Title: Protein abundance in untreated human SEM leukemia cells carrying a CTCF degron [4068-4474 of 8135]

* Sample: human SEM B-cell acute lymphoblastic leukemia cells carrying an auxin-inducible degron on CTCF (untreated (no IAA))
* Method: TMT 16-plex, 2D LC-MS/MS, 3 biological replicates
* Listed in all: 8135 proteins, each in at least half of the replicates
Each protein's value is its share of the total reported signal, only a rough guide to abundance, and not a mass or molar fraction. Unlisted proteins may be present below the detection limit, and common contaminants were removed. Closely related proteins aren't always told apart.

4068. MPZL1 (Myelin protein zero-like protein 1)	26 ppm
4069. TTF1 (Transcription termination factor 1)	26 ppm
4070. ZNHIT6 (Box C/D snoRNA protein 1)	26 ppm
4071. SAMD9 (Sterile alpha motif domain-containing protein 9)	26 ppm
4072. NCOA2 (Nuclear receptor coactivator 2)	26 ppm
4073. PARP16 (Protein mono-ADP-ribosyltransferase PARP16)	26 ppm
4074. ARAP1 (Arf-GAP with Rho-GAP domain, ANK repeat and PH domain-containing protein 1)	26 ppm
4075. REST (RE1-silencing transcription factor)	26 ppm
4076. B3GAT3 (Galactosylgalactosylxylosylprotein 3-beta-glucuronosyltransferase 3)	26 ppm
4077. L3HYPDH (Trans-3-hydroxy-L-proline dehydratase)	26 ppm
4078. ZNF208 (Zinc finger protein 208)	26 ppm
4079. ZNF768 (Zinc finger protein 768)	26 ppm
4080. PPP4C (Serine/threonine-protein phosphatase 4 catalytic subunit)	26 ppm
4081. MANBA (Beta-mannosidase)	26 ppm
4082. PCCA (Propionyl-CoA carboxylase alpha chain, mitochondrial)	26 ppm
4083. CAPN7 (Calpain-7)	26 ppm
4084. EMILIN1 (EMILIN-1)	26 ppm
4085. DGKH (Diacylglycerol kinase eta)	25 ppm
4086. LIN7C (Protein lin-7 homolog C)	25 ppm
4087. IKBIP (Inhibitor of nuclear factor kappa-B kinase-interacting protein)	25 ppm
4088. TMUB1 (Transmembrane and ubiquitin-like domain-containing protein 1)	25 ppm
4089. PRR12 (Proline-rich protein 12)	25 ppm
4090. ATP6V0A2 (V-type proton ATPase 116 kDa subunit a 2)	25 ppm
4091. SMG8 (Nonsense-mediated mRNA decay factor SMG8)	25 ppm
4092. B4DGI1 (cDNA FLJ60108, highly similar to Zinc finger protein 76)	25 ppm
4093. Q8TCI4 (cDNA FLJ23854 fis, clone LNG06315)	25 ppm
4094. CYB5R1 (NADH-cytochrome b5 reductase 1)	25 ppm
4095. NDUFAF4 (NADH dehydrogenase [ubiquinone] 1 alpha subcomplex assembly factor 4)	25 ppm
4096. GPATCH1 (G patch domain-containing protein 1)	25 ppm
4097. MPLKIP (M-phase-specific PLK1-interacting protein)	25 ppm
4098. CASP4 (Caspase-4)	25 ppm
4099. IRF2BPL (Probable E3 ubiquitin-protein ligase IRF2BPL)	25 ppm
4100. EXOC8 (Exocyst complex component 8)	25 ppm
4101. MAPKAP1 (Target of rapamycin complex 2 subunit MAPKAP1)	25 ppm
4102. ATP2B3 (Plasma membrane calcium-transporting ATPase 3)	25 ppm
4103. CENPB (Major centromere autoantigen B)	25 ppm
4104. ADGRL3 (Adhesion G protein-coupled receptor L3)	25 ppm
4105. CPOX (Oxygen-dependent coproporphyrinogen-III oxidase, mitochondrial)	25 ppm
4106. STX3 (Syntaxin-3)	25 ppm
4107. TAF7 (Transcription initiation factor TFIID subunit 7)	25 ppm
4108. RAP1GAP2 (Rap1 GTPase-activating protein 2)	25 ppm
4109. USP16 (Ubiquitin carboxyl-terminal hydrolase 16)	25 ppm
4110. GRK6 (G protein-coupled receptor kinase 6)	25 ppm
4111. ASAH1 (Acid ceramidase)	25 ppm
4112. USP24 (Ubiquitin carboxyl-terminal hydrolase 24)	25 ppm
4113. BAP1 (Ubiquitin carboxyl-terminal hydrolase BAP1)	25 ppm
4114. CTU2 (Cytoplasmic tRNA 2-thiolation protein 2)	25 ppm
4115. MPI (Mannose-6-phosphate isomerase)	25 ppm
4116. C19orf47 (Uncharacterized protein C19orf47)	25 ppm
4117. ZC3HC1 (Zinc finger C3HC-type protein 1)	25 ppm
4118. RHEB (GTP-binding protein Rheb)	25 ppm
4119. LRPAP1 (Alpha-2-macroglobulin receptor-associated protein)	25 ppm
4120. ELL (RNA polymerase II elongation factor ELL)	25 ppm
4121. STX18 (Syntaxin-18)	25 ppm
4122. KIAA1143 (Uncharacterized protein KIAA1143)	25 ppm
4123. PDP1 ([Pyruvate dehydrogenase [acetyl-transferring]]-phosphatase 1, mitochondrial)	25 ppm
4124. CUL9 (Cullin-9)	25 ppm
4125. PSME4 (Proteasome activator complex subunit 4)	25 ppm
4126. SMG6 (Telomerase-binding protein EST1A)	25 ppm
4127. MARS2 (Methionine--tRNA ligase, mitochondrial)	25 ppm
4128. SLAIN2 (SLAIN motif-containing protein 2)	25 ppm
4129. MAP7D2 (MAP7 domain-containing protein 2)	25 ppm
4130. FLJ10769 (ATP-dependent NAD(P)H-hydrate dehydratase)	25 ppm
4131. ANKRD11 (Ankyrin repeat domain-containing protein 11)	25 ppm
4132. TBC1D17 (TBC1 domain family member 17)	25 ppm
4133. DDX60L (Probable ATP-dependent RNA helicase DDX60-like)	25 ppm
4134. MED4 (Mediator of RNA polymerase II transcription subunit 4)	25 ppm
4135. GLB1 (Beta-galactosidase)	25 ppm
4136. SHTN1 (Shootin-1)	25 ppm
4137. TAP2 (Antigen peptide transporter 2)	25 ppm
4138. BCL2L13 (Bcl-2-like protein 13)	25 ppm
4139. STRIP1 (Striatin-interacting protein 1)	25 ppm
4140. NHLRC2 (NHL repeat-containing protein 2)	25 ppm
4141. SLC4A2 (Anion exchange protein 2)	25 ppm
4142. ICAM2 (Intercellular adhesion molecule 2)	25 ppm
4143. ZNF691 (Zinc finger protein 691)	24 ppm
4144. SKA1 (SKA complex subunit 1)	24 ppm
4145. HIVEP1 (Zinc finger protein 40)	24 ppm
4146. MAPK8IP3 (C-Jun-amino-terminal kinase-interacting protein 3)	24 ppm
4147. NADK2 (NAD kinase 2, mitochondrial)	24 ppm
4148. VPS33A (Vacuolar protein sorting-associated protein 33A)	24 ppm
4149. PPIP5K1 (Inositol hexakisphosphate and diphosphoinositol-pentakisphosphate kinase 1)	24 ppm
4150. DCTN6 (Dynactin subunit 6)	24 ppm
4151. HLA-C (HLA class I histocompatibility antigen, C alpha chain)	24 ppm
4152. FCHO1 (F-BAR domain only protein 1)	24 ppm
4153. KMT2B (Histone-lysine N-methyltransferase 2B)	24 ppm
4154. POLRMT (DNA-directed RNA polymerase, mitochondrial)	24 ppm
4155. TAF4 (Transcription initiation factor TFIID subunit 4)	24 ppm
4156. CASP8AP2 (CASP8-associated protein 2)	24 ppm
4157. HDDC3 (Guanosine-3',5'-bis(diphosphate) 3'-pyrophosphohydrolase MESH1)	24 ppm
4158. ECI2 (Enoyl-CoA delta isomerase 2)	24 ppm
4159. CRTC2 (CREB-regulated transcription coactivator 2)	24 ppm
4160. GTF2H4 (General transcription factor IIH subunit 4)	24 ppm
4161. XYLT1 (Xylosyltransferase 1)	24 ppm
4162. URB2 (Unhealthy ribosome biogenesis protein 2 homolog)	24 ppm
4163. TSG101 (Tumor susceptibility gene 101 protein)	24 ppm
4164. TOE1 (Target of EGR1 protein 1)	24 ppm
4165. SCD (Stearoyl-CoA desaturase)	24 ppm
4166. DSG2 (Desmoglein-2)	24 ppm
4167. DCK (Deoxycytidine kinase)	24 ppm
4168. EAF1 (ELL-associated factor 1)	24 ppm
4169. SLC44A1 (Choline transporter-like protein 1)	24 ppm
4170. ZNF106 (Zinc finger protein 106)	24 ppm
4171. SEMA3F_50192576_63aa	24 ppm
4172. BIRC5 (Baculoviral IAP repeat-containing protein 5)	24 ppm
4173. DOCK10 (Dedicator of cytokinesis protein 10)	24 ppm
4174. VPS53 (Vacuolar protein sorting-associated protein 53 homolog)	24 ppm
4175. WDR48 (WD repeat-containing protein 48)	24 ppm
4176. NDUFA2 (NADH dehydrogenase [ubiquinone] 1 alpha subcomplex subunit 2)	24 ppm
4177. DNAJC1 (DnaJ homolog subfamily C member 1)	24 ppm
4178. GGCT (Gamma-glutamylcyclotransferase)	24 ppm
4179. BECN1 (Beclin-1)	24 ppm
4180. ZNF687 (Zinc finger protein 687)	24 ppm
4181. SREK1IP1 (Protein SREK1IP1)	24 ppm
4182. NF1 (Neurofibromin)	24 ppm
4183. CDK5RAP2 (CDK5 regulatory subunit-associated protein 2)	24 ppm
4184. DKFZp686M1993 (CDK5 regulatory subunit-associated protein 2)	24 ppm
4185. B4DF07 (cDNA FLJ59487, highly similar to Dedicator of cytokinesis protein 10)	24 ppm
4186. NIN (Ninein)	24 ppm
4187. MCU (Calcium uniporter protein, mitochondrial)	24 ppm
4188. BTAF1 (TATA-binding protein-associated factor 172)	24 ppm
4189. DHRS7B (Dehydrogenase/reductase SDR family member 7B)	24 ppm
4190. RNGTT (mRNA-capping enzyme)	24 ppm
4191. C1QBP (Complement component 1 Q subcomponent-binding protein, mitochondrial)	24 ppm
4192. BAHCC1 (BAH and coiled-coil domain-containing protein 1)	24 ppm
4193. DPH5 (Diphthine methyl ester synthase)	24 ppm
4194. DVL2 (Segment polarity protein dishevelled homolog DVL-2)	24 ppm
4195. RING1 (E3 ubiquitin-protein ligase RING1)	24 ppm
4196. AMOTL2 (Angiomotin-like protein 2)	24 ppm
4197. MIDEAS (Mitotic deacetylase-associated SANT domain protein)	24 ppm
4198. USP1 (Ubiquitin carboxyl-terminal hydrolase 1)	24 ppm
4199. DKFZp779O048 (Uncharacterized protein DKFZp779O048)	24 ppm
4200. GLT8D1 (Glycosyltransferase 8 domain-containing protein 1)	24 ppm
4201. MYO7A (Unconventional myosin-VIIa)	24 ppm
4202. KLHDC4 (Kelch domain-containing protein 4)	23 ppm
4203. GEMIN8 (Gem-associated protein 8)	23 ppm
4204. TCEAL3 (Transcription elongation factor A protein-like 3)	23 ppm
4205. HAUS1 (HAUS augmin-like complex subunit 1)	23 ppm
4206. RBFOX2 (RNA binding protein fox-1 homolog 2)	23 ppm
4207. CLPTM1L (Lipid scramblase CLPTM1L)	23 ppm
4208. BCL2L1 (Bcl-2-like protein 1)	23 ppm
4209. ACOX1 (Peroxisomal acyl-coenzyme A oxidase 1)	23 ppm
4210. MIA2 (Melanoma inhibitory activity protein 2)	23 ppm
4211. NEFM (Neurofilament medium polypeptide)	23 ppm
4212. RDH11 (Retinol dehydrogenase 11)	23 ppm
4213. TBL2 (Transducin beta-like protein 2)	23 ppm
4214. CTAGE1 (cTAGE family member 2)	23 ppm
4215. COL27A1_116918031_34aa	23 ppm
4216. BAX (Apoptosis regulator BAX)	23 ppm
4217. DNAH17 (Dynein axonemal heavy chain 17)	23 ppm
4218. CCDC97 (Coiled-coil domain-containing protein 97)	23 ppm
4219. MAP3K7 (Mitogen-activated protein kinase kinase kinase 7)	23 ppm
4220. RBFOX3 (RNA binding protein fox-1 homolog 3)	23 ppm
4221. TOR3A (Torsin-3A)	23 ppm
4222. NAB2 (NGFI-A-binding protein 2)	23 ppm
4223. SLC38A1 (Sodium-coupled neutral amino acid symporter 1)	23 ppm
4224. STX17 (Syntaxin-17)	23 ppm
4225. CDH11_65155865_54aa	23 ppm
4226. RAD18 (E3 ubiquitin-protein ligase RAD18)	23 ppm
4227. ZNF492 (Zinc finger protein 492)	23 ppm
4228. ZNF888 (Zinc finger protein 888)	23 ppm
4229. NMI (N-myc-interactor)	23 ppm
4230. ZNF431 (Zinc finger protein 431)	23 ppm
4231. STK11IP (Serine/threonine-protein kinase 11-interacting protein)	23 ppm
4232. FHOD1 (FH1/FH2 domain-containing protein 1)	23 ppm
4233. PSMF1 (Proteasome inhibitor PI31 subunit)	23 ppm
4234. EI24 (Etoposide-induced protein 2.4 homolog)	23 ppm
4235. PRSS12 (Neurotrypsin)	23 ppm
4236. JUNB (Transcription factor JunB)	23 ppm
4237. PTER (N-acetyltaurine hydrolase)	23 ppm
4238. TRMT10C (tRNA methyltransferase 10 homolog C)	23 ppm
4239. ZBTB8OS (Protein archease)	23 ppm
4240. GNAS (Guanine nucleotide-binding protein G(s) subunit alpha isoforms short)	23 ppm
4241. CALCOCO2 (Calcium-binding and coiled-coil domain-containing protein 2)	23 ppm
4242. MBTD1 (MBT domain-containing protein 1)	23 ppm
4243. NARF (Nuclear prelamin A recognition factor)	23 ppm
4244. MRPL22 (Large ribosomal subunit protein uL22m)	23 ppm
4245. AGO1 (Protein argonaute-1)	23 ppm
4246. APPBP2 (Amyloid protein-binding protein 2)	23 ppm
4247. TSEN2 (tRNA-splicing endonuclease subunit Sen2)	23 ppm
4248. YIPF3 (Protein YIPF3)	23 ppm
4249. QTRT1 (Queuine tRNA-ribosyltransferase catalytic subunit 1)	23 ppm
4250. REXO1 (RNA exonuclease 1 homolog)	23 ppm
4251. YJU2 (Splicing factor YJU2)	23 ppm
4252. Q86VU2 (Non-specific serine/threonine protein kinase)	23 ppm
4253. NDUFV1 (NADH dehydrogenase [ubiquinone] flavoprotein 1, mitochondrial)	23 ppm
4254. USP19 (Ubiquitin carboxyl-terminal hydrolase 19)	23 ppm
4255. ERCC2 (General transcription and DNA repair factor IIH helicase subunit XPD)	23 ppm
4256. TMED1 (Transmembrane emp24 domain-containing protein 1)	23 ppm
4257. TFAP4 (Transcription factor AP-4)	23 ppm
4258. TMEM201 (Transmembrane protein 201)	23 ppm
4259. CSNK1G3 (Casein kinase I isoform gamma-3)	23 ppm
4260. BDH1 (D-beta-hydroxybutyrate dehydrogenase, mitochondrial)	23 ppm
4261. MORC4 (MORC family CW-type zinc finger protein 4)	23 ppm
4262. R3HCC1 (R3H and coiled-coil domain-containing protein 1)	23 ppm
4263. ZNF335 (Zinc finger protein 335)	23 ppm
4264. NUDT4 (Diphosphoinositol polyphosphate phosphohydrolase 2)	23 ppm
4265. MTERF2_107378988_16aa	23 ppm
4266. DNAJB4 (DnaJ homolog subfamily B member 4)	23 ppm
4267. ACSF2 (Medium-chain acyl-CoA ligase ACSF2, mitochondrial)	23 ppm
4268. CEP57 (Centrosomal protein of 57 kDa)	23 ppm
4269. MBD4 (Methyl-CpG-binding domain protein 4)	23 ppm
4270. COPS7A (COP9 signalosome complex subunit 7a)	23 ppm
4271. CAMK2D (Calcium/calmodulin-dependent protein kinase type II subunit delta)	23 ppm
4272. B7Z2B0 (cDNA FLJ53470, highly similar to Calcium/calmodulin-dependent protein kinase type II delta chain)	23 ppm
4273. VAV2 (Guanine nucleotide exchange factor VAV2)	23 ppm
4274. CDYL (Chromodomain Y-like protein)	23 ppm
4275. ZFP36L1 (mRNA decay activator protein ZFP36L1)	23 ppm
4276. KEAP1 (Kelch-like ECH-associated protein 1)	23 ppm
4277. SYAP1 (Synapse-associated protein 1)	23 ppm
4278. CSNK1G1 (Casein kinase I isoform gamma-1)	23 ppm
4279. TAF1 (Transcription initiation factor TFIID subunit 1)	23 ppm
4280. EXOC7 (Exocyst complex component 7)	23 ppm
4281. MTMR10 (Myotubularin-related protein 10)	23 ppm
4282. PDPK1 (3-phosphoinositide-dependent protein kinase 1)	23 ppm
4283. ZFP1 (Zinc finger protein 1 homolog)	23 ppm
4284. FSIP2 (Fibrous sheath-interacting protein 2)	23 ppm
4285. ZNF574 (Zinc finger protein 574)	23 ppm
4286. CLPTM1 (Putative lipid scramblase CLPTM1)	23 ppm
4287. MTIF3_28024669_37aa	23 ppm
4288. TTC19 (Tetratricopeptide repeat protein 19, mitochondrial)	23 ppm
4289. HAUS4 (HAUS augmin-like complex subunit 4)	23 ppm
4290. SHKBP1 (SH3KBP1-binding protein 1)	23 ppm
4291. ARFIP2 (Arfaptin-2)	23 ppm
4292. GPT2 (Alanine aminotransferase 2)	23 ppm
4293. C11orf68 (UPF0696 protein C11orf68)	23 ppm
4294. CSNK1G2 (Casein kinase I isoform gamma-2)	23 ppm
4295. EIF3M (Eukaryotic translation initiation factor 3 subunit M)	23 ppm
4296. BLK (Tyrosine-protein kinase)	23 ppm
4297. SBF1 (Myotubularin-related protein 5)	23 ppm
4298. TELO2 (Telomere length regulation protein TEL2 homolog)	23 ppm
4299. MTG1 (Mitochondrial ribosome-associated GTPase 1)	22 ppm
4300. RPS6KA4 (Ribosomal protein S6 kinase alpha-4)	22 ppm
4301. CCNK (Cyclin-K)	22 ppm
4302. ABT1 (Activator of basal transcription 1)	22 ppm
4303. ACOT8 (Acyl-coenzyme A thioesterase 8)	22 ppm
4304. ATF7IP (Activating transcription factor 7-interacting protein 1)	22 ppm
4305. GINS4 (DNA replication complex GINS protein SLD5)	22 ppm
4306. uc001vdk.2	22 ppm
4307. PEA15 (Astrocytic phosphoprotein PEA-15)	22 ppm
4308. ABRAXAS2 (BRISC complex subunit Abraxas 2)	22 ppm
4309. NIF3L1 (NIF3-like protein 1)	22 ppm
4310. HS1BP3 (HCLS1-binding protein 3)	22 ppm
4311. SINHCAF (SIN3-HDAC complex-associated factor)	22 ppm
4312. VPS16 (Vacuolar protein sorting-associated protein 16 homolog)	22 ppm
4313. PRKD2 (Serine/threonine-protein kinase D2)	22 ppm
4314. EMB (Embigin)	22 ppm
4315. DENND3 (DENN domain-containing protein 3)	22 ppm
4316. WRN (Bifunctional 3'-5' exonuclease/ATP-dependent helicase WRN)	22 ppm
4317. TRAF6 (TNF receptor-associated factor 6)	22 ppm
4318. TRIOBP (TRIO and F-actin-binding protein)	22 ppm
4319. MMP14 (Matrix metalloproteinase-14)	22 ppm
4320. MAP7 (Ensconsin)	22 ppm
4321. SLC12A1 (Solute carrier family 12 member 1)	22 ppm
4322. SPPL2B (Signal peptide peptidase-like 2B)	22 ppm
4323. AGTPBP1 (Cytosolic carboxypeptidase 1)	22 ppm
4324. MFN1 (Mitofusin-1)	22 ppm
4325. NUDT12 (NAD-capped RNA hydrolase NUDT12)	22 ppm
4326. SENP1 (Sentrin-specific protease 1)	22 ppm
4327. PPIE (Peptidyl-prolyl cis-trans isomerase E)	22 ppm
4328. BAG1 (BAG family molecular chaperone regulator 1)	22 ppm
4329. JUND (Transcription factor JunD)	22 ppm
4330. ARHGAP18 (Rho GTPase-activating protein 18)	22 ppm
4331. B4DHL1 (cDNA FLJ56078, highly similar to Suppressor of hairy wing homolog 4)	22 ppm
4332. CDS2 (Phosphatidate cytidylyltransferase 2)	22 ppm
4333. SUHW4 (Suppressor of hairy wing homolog 4 (Drosophila), isoform CRA_a)	22 ppm
4334. FOXK2 (Forkhead box protein K2)	22 ppm
4335. SULT1A1 (Sulfotransferase 1A1)	22 ppm
4336. GOLGA6L2 (Golgin subfamily A member 6-like protein 2)	22 ppm
4337. POLK (DNA polymerase kappa)	22 ppm
4338. LY75 (Lymphocyte antigen 75)	22 ppm
4339. ADD1 (Alpha-adducin)	22 ppm
4340. INTS9 (Integrator complex subunit 9)	22 ppm
4341. BCL9L (B-cell CLL/lymphoma 9-like protein)	22 ppm
4342. SLC35A1 (CMP-sialic acid transporter)	22 ppm
4343. PANK1 (Pantothenate kinase 1)	22 ppm
4344. COQ5 (2-methoxy-6-polyprenyl-1,4-benzoquinol methylase, mitochondrial)	22 ppm
4345. ARHGAP27 (Rho GTPase-activating protein 27)	22 ppm
4346. CGN (Cingulin)	22 ppm
4347. USP34 (Ubiquitin carboxyl-terminal hydrolase 34)	22 ppm
4348. ITSN1 (Intersectin-1)	22 ppm
4349. MED27 (Mediator of RNA polymerase II transcription subunit 27)	22 ppm
4350. RABGGTB (Geranylgeranyl transferase type-2 subunit beta)	22 ppm
4351. PIBF1 (Progesterone-induced-blocking factor 1)	22 ppm
4352. UBE2Q2 (Ubiquitin-conjugating enzyme E2 Q2)	22 ppm
4353. HDDC2 (5'-deoxynucleotidase HDDC2)	22 ppm
4354. PANK3 (Pantothenate kinase 3)	22 ppm
4355. SLC27A2 (Long-chain fatty acid transport protein 2)	22 ppm
4356. SIPA1L1 (Signal-induced proliferation-associated 1-like protein 1)	22 ppm
4357. FAH (Fumarylacetoacetase)	22 ppm
4358. LIN37 (Protein lin-37 homolog)	22 ppm
4359. IVNS1ABP (Influenza virus NS1A-binding protein)	22 ppm
4360. PANK2 (Pantothenate kinase 2, mitochondrial)	22 ppm
4361. DDX60 (Probable ATP-dependent RNA helicase DDX60)	22 ppm
4362. ABHD15 (Protein ABHD15)	22 ppm
4363. DNPH1 (5-hydroxymethyl-dUMP N-hydrolase)	22 ppm
4364. SMG7 (Nonsense-mediated mRNA decay factor SMG7)	22 ppm
4365. CCDC144CP (Putative coiled-coil domain-containing protein 144C)	22 ppm
4366. LGMN (Legumain)	22 ppm
4367. CHEK1 (Serine/threonine-protein kinase Chk1)	22 ppm
4368. DDA1 (DET1- and DDB1-associated protein 1)	22 ppm
4369. TAF9B (Transcription initiation factor TFIID subunit 9B)	22 ppm
4370. ITPRIP (Inositol 1,4,5-trisphosphate receptor-interacting protein)	22 ppm
4371. COG5 (Conserved oligomeric Golgi complex subunit 5)	22 ppm
4372. PTTG1IP (Pituitary tumor-transforming gene 1 protein-interacting protein)	22 ppm
4373. Q6ZSA6 (cDNA FLJ45687 fis, clone FCBBF3020030, highly similar to Transcription intermediary factor 1-alpha)	22 ppm
4374. CDK8 (Cyclin-dependent kinase 8)	22 ppm
4375. LTV1 (Protein LTV1 homolog)	22 ppm
4376. GATM (Glycine amidinotransferase, mitochondrial)	22 ppm
4377. NUP42 (Nucleoporin NUP42)	22 ppm
4378. DLG4 (Disks large homolog 4)	22 ppm
4379. TAOK1 (Serine/threonine-protein kinase TAO1)	21 ppm
4380. PAX5 (Paired box protein Pax-5)	21 ppm
4381. GCLM (Glutamate--cysteine ligase regulatory subunit)	21 ppm
4382. PIGT (GPI-anchor transamidase component PIGT)	21 ppm
4383. MED15 (Mediator of RNA polymerase II transcription subunit 15)	21 ppm
4384. TAOK2 (TAOK2 protein)	21 ppm
4385. VTI1B (Vesicle transport through interaction with t-SNAREs homolog 1B)	21 ppm
4386. MAP3K20 (Mitogen-activated protein kinase kinase kinase 20)	21 ppm
4387. GHDC (GH3 domain-containing protein)	21 ppm
4388. DLGAP4 (Disks large-associated protein 4)	21 ppm
4389. EIF2AK4 (eIF-2-alpha kinase GCN2)	21 ppm
4390. B3KY86 (cDNA FLJ16043 fis, clone BRCAN2028355, highly similar to Calcium/calmodulin-dependent protein kinasetype II gamma chain)	21 ppm
4391. UBE4B (Ubiquitin conjugation factor E4 B)	21 ppm
4392. USP35_77900035_94aa	21 ppm
4393. ALDH4A1 (Delta-1-pyrroline-5-carboxylate dehydrogenase, mitochondrial)	21 ppm
4394. CARNMT1 (Carnosine N-methyltransferase)	21 ppm
4395. SYNGR2 (Synaptogyrin-2)	21 ppm
4396. C15orf52_40633068_81aa	21 ppm
4397. MFN2 (Mitofusin-2)	21 ppm
4398. FADS1 (Acyl-CoA (8-3)-desaturase)	21 ppm
4399. C4A (Complement C4-A)	21 ppm
4400. PIK3CA (Phosphatidylinositol 4,5-bisphosphate 3-kinase catalytic subunit alpha isoform)	21 ppm
4401. MED12L (Mediator of RNA polymerase II transcription subunit 12-like protein)	21 ppm
4402. PLOD1 (Procollagen-lysine,2-oxoglutarate 5-dioxygenase 1)	21 ppm
4403. ERC1 (ELKS/Rab6-interacting/CAST family member 1)	21 ppm
4404. CAMK2G (Calcium/calmodulin-dependent protein kinase type II subunit gamma)	21 ppm
4405. RGS14 (Regulator of G-protein signaling 14)	21 ppm
4406. RANBP10 (Ran-binding protein 10)	21 ppm
4407. ZBTB48 (Zinc finger and BTB domain-containing protein 48)	21 ppm
4408. SRPK3 (SRSF protein kinase 3)	21 ppm
4409. NFKBIB (NF-kappa-B inhibitor beta)	21 ppm
4410. RNF168 (E3 ubiquitin-protein ligase RNF168)	21 ppm
4411. RRAGC (Ras-related GTP-binding protein C)	21 ppm
4412. GBP7 (Guanylate-binding protein 7)	21 ppm
4413. OTUD6B (Deubiquitinase OTUD6B)	21 ppm
4414. PTCD1 (Pentatricopeptide repeat-containing protein 1, mitochondrial)	21 ppm
4415. ELP1 (Elongator complex protein 1)	21 ppm
4416. TRPM6 (Transient receptor potential cation channel subfamily M member 6)	21 ppm
4417. APP (Amyloid-beta precursor protein)	21 ppm
4418. C19orf25 (UPF0449 protein C19orf25)	21 ppm
4419. CEP63_134204888_31aa	21 ppm
4420. CLPP (ATP-dependent Clp protease proteolytic subunit, mitochondrial)	21 ppm
4421. DOHH (Deoxyhypusine hydroxylase)	21 ppm
4422. POM121C (Nuclear envelope pore membrane protein POM 121C)	21 ppm
4423. SENP6 (Sentrin-specific protease 6)	21 ppm
4424. B4DYJ1 (cDNA FLJ60965, highly similar to Transforming acidic coiled-coil-containing protein 3)	21 ppm
4425. TUT1 (Speckle targeted PIP5K1A-regulated poly(A) polymerase)	21 ppm
4426. B4DRW1 (cDNA FLJ55805, highly similar to Keratin, type II cytoskeletal 4)	21 ppm
4427. SH3PXD2A (SH3 and PX domain-containing protein 2A)	21 ppm
4428. KDM3A (Lysine-specific demethylase 3A)	21 ppm
4429. PROSER2 (Proline and serine-rich protein 2)	21 ppm
4430. ASPM (Abnormal spindle-like microcephaly-associated protein)	21 ppm
4431. CENPK (Centromere protein K)	21 ppm
4432. HMX3 (Homeobox protein HMX3)	21 ppm
4433. POM121 (Nuclear envelope pore membrane protein POM 121)	21 ppm
4434. ECT2 (Protein ECT2)	21 ppm
4435. C2orf42 (Uncharacterized protein C2orf42)	21 ppm
4436. CCNL2 (Cyclin-L2)	21 ppm
4437. MAP2K4 (Dual specificity mitogen-activated protein kinase kinase 4)	21 ppm
4438. RASA2 (Ras GTPase-activating protein 2)	21 ppm
4439. ZMYM5 (Zinc finger MYM-type protein 5)	21 ppm
4440. HAUS2 (HAUS augmin-like complex subunit 2)	21 ppm
4441. DOT1L (Histone-lysine N-methyltransferase, H3 lysine-79 specific)	21 ppm
4442. MED22 (Mediator of RNA polymerase II transcription subunit 22)	21 ppm
4443. UTP3 (Something about silencing protein 10)	21 ppm
4444. AURKB (Aurora kinase B)	21 ppm
4445. ENDOG (Endonuclease G, mitochondrial)	21 ppm
4446. MAD2L2 (Mitotic spindle assembly checkpoint protein MAD2B)	21 ppm
4447. PPFIBP1 (Liprin-beta-1)	21 ppm
4448. NRDC (Nardilysin)	21 ppm
4449. FPGS (Folylpolyglutamate synthase, mitochondrial)	21 ppm
4450. MCM3AP (Germinal-center associated nuclear protein)	21 ppm
4451. L3MBTL2 (Lethal(3)malignant brain tumor-like protein 2)	21 ppm
4452. KIF1A (Kinesin-like protein KIF1A)	21 ppm
4453. WDR55 (WD repeat-containing protein 55)	21 ppm
4454. NPAT (Protein NPAT)	21 ppm
4455. CYHR1 (Cysteine and histidine-rich protein 1)	21 ppm
4456. SNF8 (Vacuolar-sorting protein SNF8)	21 ppm
4457. RNF220 (E3 ubiquitin-protein ligase RNF220)	21 ppm
4458. RASGRP2 (RAS guanyl-releasing protein 2)	21 ppm
4459. NAAA (N-acylethanolamine-hydrolyzing acid amidase)	20 ppm
4460. ABCB10 (ATP-binding cassette sub-family B member 10, mitochondrial)	20 ppm
4461. MECR (Enoyl-[acyl-carrier-protein] reductase, mitochondrial)	20 ppm
4462. PDXP (Chronophin)	20 ppm
4463. PAX6 (Paired box protein Pax-6)	20 ppm
4464. CAMKK2 (Calcium/calmodulin-dependent protein kinase kinase 2)	20 ppm
4465. RNASET2 (Ribonuclease T2)	20 ppm
4466. VIPAS39 (Spermatogenesis-defective protein 39 homolog)	20 ppm
4467. U11 (Pp100)	20 ppm
4468. TRIO (Triple functional domain protein)	20 ppm
4469. CPD (Carboxypeptidase D)	20 ppm
4470. GON4L (GON-4-like protein)	20 ppm
4471. LDB1 (LIM domain-binding protein 1)	20 ppm
4472. CNTRL (Centriolin)	20 ppm
4473. REEP3 (Receptor expression-enhancing protein 3)	20 ppm
4474. PIK3C2B (Phosphatidylinositol 4-phosphate 3-kinase C2 domain-containing subunit beta)	20 ppm